**Mitogen-activated protein kinase 11 (Mapk11) in Mus musculus**

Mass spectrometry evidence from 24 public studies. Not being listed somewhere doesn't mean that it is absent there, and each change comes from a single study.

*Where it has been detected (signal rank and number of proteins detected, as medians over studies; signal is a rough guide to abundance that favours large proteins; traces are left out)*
- neuroblastoma tumor  rank 2500 of 8200 (2 studies, 2000 to 3000)
- E0771 cells  rank 2800 of 6000 (1 study)
- naive CD4+ T cells  rank 2900 of 4500 (1 study)
- neural progenitor cells  rank 3700 of 6300 (1 study)
- B cells  rank 3700 of 6000 (1 study)
- dorsal root ganglion  rank 4500 of 8800 (2 studies, 4300 to 4700)
- brain  rank 3900 of 6800 (2 studies, 3400 to 4500)
- sciatic nerve  rank 4100 of 6800 (2 studies, 4000 to 4200)
- spinal cord stem cell cultures  rank 4400 of 7700 (1 study)
- cerebral cortex  rank 4200 of 6800 (1 study)
- C2C12 cells  rank 4700 of 7200 (1 study)
- Th2 cells  rank 5000 of 7200 (1 study)
- glomeruli  rank 6600 of 9700 (1 study)

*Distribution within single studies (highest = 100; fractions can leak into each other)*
- fractions of neural stem cells: cytosol 100, whole 58, nucleus 4

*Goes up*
- ethanol vs untreated, in Bbs4 knockout cells, in mouse kidney medullary (KM) cells: quantified only in Bbs4 KO EtOH (n=3)
- bleomycin-induced fibrosis at day 28 vs healthy day 0, in lung tissue of mice: 1.8× (n=4)
- 4 weeks vs 1 week of age, in spleen of C57BL/6J mice: 2.2× (n=10)

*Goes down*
- LPS + IL-4 stimulation vs naive, in primary B cells from mouse lymph nodes, activated in culture: 3.5× (n=3)
- activated vs naive, in primary B cells from mouse lymph nodes: 5.7× (n=3)
- LPS and IL-4 (24 h) vs naive, in CD19+ B cells sorted from lymph nodes of adult C57BL/6 mice: 1.8× (n=3)
- anti-CD40 (40 h) vs naive, in B cells purified from lymph nodes of adult C57BL/6 mice: 4× (n=3)
- anti-CD40 + IL-4 (40 h) vs naive, in B cells purified from lymph nodes of adult C57BL/6 mice: 3.9× (n=3)
- anti-IgM + anti-CD40 + IL-4 (40 h) vs naive, in B cells purified from lymph nodes of adult C57BL/6 mice: 23× (n=3)
- anti-IgM + IL-4 (40 h) vs naive, in B cells purified from lymph nodes of adult C57BL/6 mice: 8.9× (n=3)
- lysolecithin lesion at 7 dpi vs no injection, in corpus callosum of mice: quantified only in 0 dpi control (n=4)
- lysolecithin lesion at 14 dpi vs no injection, in corpus callosum of mice: quantified only in 0 dpi control (n=5)
- round spermatids vs late diplotene spermatocytes, in sorted male germ cells from mouse testis: 2.4× (n=3)

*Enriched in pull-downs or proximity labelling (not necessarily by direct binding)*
- APEX2-CDK3 proximity labeling vs control AAV, in biotin-phenol proximity-labeled streptavidin pull-downs from AAV-infected primary mouse cortical neurons: quantified only in APEX2-CDK3 (n=3)

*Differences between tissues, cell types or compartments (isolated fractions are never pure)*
- nucleus vs whole cell input, in mouse neural stem cells: 12× lower (n=4)
- nucleus vs cytosol, in mouse neural stem cells: 21× lower (n=4)

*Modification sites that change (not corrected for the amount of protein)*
- Y182 phosphotyrosine (Q9WUI1): Fgfr2 lacking exon 18 vs full-length Fgfr2, in mouse NMuMG mammary epithelial cells stably expressing the indicated construct: 3.7× lower (n=3)